== dbf4b (Protein DBF4 homolog B) in Xenopus laevis ==

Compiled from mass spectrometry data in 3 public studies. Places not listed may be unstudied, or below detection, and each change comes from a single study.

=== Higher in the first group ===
Polk depletion vs mock depletion, on UV-C treated sperm chromatin, in chromatin-bound proteins from sperm chromatin incubated in Xenopus laevis egg extract: 1.5x (n=4)

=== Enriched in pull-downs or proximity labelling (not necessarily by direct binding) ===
SCAI-N antibody pull-down vs control IgG, in antibody pull-downs from Xenopus laevis egg extract: 3.6x (n=4)
SCAI-C antibody pull-down vs control IgG, in antibody pull-downs from Xenopus laevis egg extract: 5.7x (n=4)
DNA beads vs control, in DNA-bead pull-downs from Xenopus laevis egg extract: 3.3x (n=4)